gpcp-2 (Putative glycerophosphocholine phosphodiesterase GPCPD1 homolog 2) in Caenorhabditis elegans

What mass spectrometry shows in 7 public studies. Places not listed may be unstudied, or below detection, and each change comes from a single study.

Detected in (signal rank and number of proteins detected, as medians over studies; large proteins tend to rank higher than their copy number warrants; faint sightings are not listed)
• gonad  #580 of 2500 (1 study)
• young adult  #2700 of 5400 (1 study)
• L4 larva  #3600 of 6000 (1 study)
• whole animal  #3500 of 5500 (2 studies, 2900 to 4200)
• whole body  #3600 of 5300 (2 studies, 3500 to 3700)

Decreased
• whole adult Caenorhabditis elegans worms fed E. coli HT115 | adult day 12 vs adult day 2, both control RNAi | 2-fold (n=5)